**ZEAMMB73_Zm00001d040509 (Tubulin beta chain) in Zea mays**

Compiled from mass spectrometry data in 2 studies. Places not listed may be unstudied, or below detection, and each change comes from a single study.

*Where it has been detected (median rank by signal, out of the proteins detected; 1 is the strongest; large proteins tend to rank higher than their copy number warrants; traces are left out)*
  embryo [#620 of 1700 (1 study)]

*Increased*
  leaves of drought-sensitive popcorn inbred line L61 (Zea mays var. everta); water stress vs well-watered: quantified only in sensitive stressed (n=3)

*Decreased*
  callus induced in culture from immature zygotic embryos of maize Tuxpeño VS-535 vs immature zygotic embryos of maize Tuxpeño VS-535; callus induced from immature embryo (one month) vs immature embryo: 2.7x (n=3)